## uhpA (DNA-binding response regulator UhpA) in Pseudomonas putida

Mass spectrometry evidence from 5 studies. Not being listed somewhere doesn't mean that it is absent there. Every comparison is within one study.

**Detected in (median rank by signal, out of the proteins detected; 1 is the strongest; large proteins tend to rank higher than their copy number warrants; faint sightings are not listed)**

cultured cells — no. 1500 of 3700 (1 study)

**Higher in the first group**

gacA deletion vs parent strain [engineered Pseudomonas putida KT2440 strain 2162 cells]: 4.6× (n=4)
48 h vs 8 h in deepwell plates [Pseudomonas putida KT2440 engineered strain 2595]: 2× (n=3)

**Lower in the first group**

p-coumarate added to D-alanine and L-malate vs D-alanine and L-malate alone [engineered Pseudomonas putida KT2440 strain grown in M9 minimal medium]: 1.9× (n=3)
isoprenol vs no isoprenol [Pseudomonas putida KT2440 strain HGL0638 cultured in M9 glucose medium]: 2.6× (n=3)
24 h vs 8 h in tubes [Pseudomonas putida KT2440 engineered strain 2595]: 2.5× (n=3)